Pseudomonas aeruginosa PA0182 Probable short-chain dehydrogenase

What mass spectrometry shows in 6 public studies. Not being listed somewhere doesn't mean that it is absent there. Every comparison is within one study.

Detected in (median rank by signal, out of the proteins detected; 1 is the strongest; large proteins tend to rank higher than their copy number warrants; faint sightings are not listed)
* cultured cells (Pseudomonas aeruginosa with Pseudomonas phage phiKZ): no. 1500 of 2700 (1 study)
* cultured cells (Pseudomonas aeruginosa with Pseudomonas phage WCHPA-P1): no. 1900 of 3400 (1 study)
* cultured cells: no. 2100 of 3800 (4 studies, 1500 to 2600)